== Bos taurus RAB4B – Ras-related protein Rab-4 ==

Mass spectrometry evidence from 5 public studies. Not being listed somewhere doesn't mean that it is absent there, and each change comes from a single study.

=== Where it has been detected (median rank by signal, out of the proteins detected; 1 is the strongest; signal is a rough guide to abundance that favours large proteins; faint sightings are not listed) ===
* sperm	#1400 of 2500 (1 study)
* arcuate nucleus	#2300 of 4300 (1 study)
* myoblasts	#2900 of 4800 (1 study)
* kidney	#3000 of 5200 (1 study)
* granulosa cells	#2800 of 4100 (1 study)

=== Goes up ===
* primary bovine myoblast lines derived from skeletal muscle and expanded in culture | conventional differentiation medium vs undifferentiated myoblasts in myoblast medium | 1.9× (n=2)